Title: Serum small molecules in diabetic versus healthy pet dogs, negative-mode LC-MS

Serum from pet dogs with diabetes mellitus was compared with serum from healthy dogs, which were matched by breed where possible. Canine diabetes resembles human type 1 diabetes in its insulin deficiency, and affected dogs are usually treated with insulin. Time of collection after a meal was matched between groups as far as possible.

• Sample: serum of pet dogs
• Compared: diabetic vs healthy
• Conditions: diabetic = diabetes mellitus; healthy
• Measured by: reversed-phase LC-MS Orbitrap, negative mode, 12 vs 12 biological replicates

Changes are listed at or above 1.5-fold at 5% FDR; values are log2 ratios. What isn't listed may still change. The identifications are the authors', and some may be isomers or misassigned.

Of 92 compounds tested, 11 were higher and 6 lower in “diabetic” than in “healthy”.

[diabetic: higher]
2-Hydroxyisobutyric acid: +1.6; 3-Hydroxy-3-methylglutaric acid: +1.4; Citramalic acid: +1.3; 3-Methyl-2-oxovaleric acid: +1.3; Uridine: +1.2; Glucuronic acid or Glucuronolactone or Galacturonic acid: +0.8; Gluconic acid or Gulonolactone: +0.8; Valine: +0.7; Hexose: +0.7; Guanosine: +0.7; Glucose or Fructose: +0.7.

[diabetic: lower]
Indoxyl sulfate: -1.8; Kynurenine: -1.0; Glutamine: -0.9; N-Acetylaspartic acid: -0.8; Threonine or Homoserine: -0.7; LL-2,6-Diaminopimelic acid: -0.7.

Diabetic dogs show higher glucose and related sugar acids such as gluconic and glucuronic acid. They also have more 2-hydroxyisobutyric acid and 3-hydroxy-3-methylglutaric acid, which are linked to ketogenesis and altered fatty acid oxidation. Valine and 3-methyl-2-oxovaleric acid, the keto acid of isoleucine, point to raised branched-chain amino acid levels, while glutamine, kynurenine and the gut-microbial product indoxyl sulfate are lower.